## Homo sapiens B4DX78 – RNA helicase

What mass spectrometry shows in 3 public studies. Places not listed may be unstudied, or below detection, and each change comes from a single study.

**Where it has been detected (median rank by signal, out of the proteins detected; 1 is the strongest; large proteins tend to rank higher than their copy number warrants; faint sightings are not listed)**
- SEM cells; no. 270 of 8100 (1 study)
- MAST109 cells; no. 290 of 8700 (1 study)
- Mast97 cells; no. 300 of 8700 (1 study)
- KCNR cells; no. 310 of 8700 (1 study)
- breast; no. 1200 of 7300 (1 study)